**Glycine max LOC100815484 (Succinate--CoA ligase) [I1MQH3]**

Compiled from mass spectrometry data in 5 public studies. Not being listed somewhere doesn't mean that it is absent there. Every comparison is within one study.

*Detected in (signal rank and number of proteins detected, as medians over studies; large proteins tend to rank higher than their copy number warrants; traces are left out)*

- root	rank 640 of 5500 (1 study)
- leaf	rank 1600 of 7200 (1 study)
- tofu	rank 760 of 1300 (1 study)
- miso (microbial community with Glycine max)	rank 790 of 1200 (1 study)
- alternative protein food	rank 1700 of 4300 (1 study)
- seed	rank 2100 of 3500 (1 study)